## Cricetulus griseus Cyclin-dependent kinase 2 (I79_013510)

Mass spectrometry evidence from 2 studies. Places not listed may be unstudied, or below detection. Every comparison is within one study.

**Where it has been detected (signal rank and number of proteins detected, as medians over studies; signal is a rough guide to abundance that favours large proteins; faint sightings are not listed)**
  CHO-K1 cells: no. 1400 of 5000 (2 studies, 1100 to 1700)
  CHO-K1GS cells: no. 2200 of 4700 (1 study)

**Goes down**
  stationary phase (168 h) vs exponential growth phase (96 h) [non-antibody-producing CHO-K1GS cells grown in shake-flask culture]: 2.1× (n=4)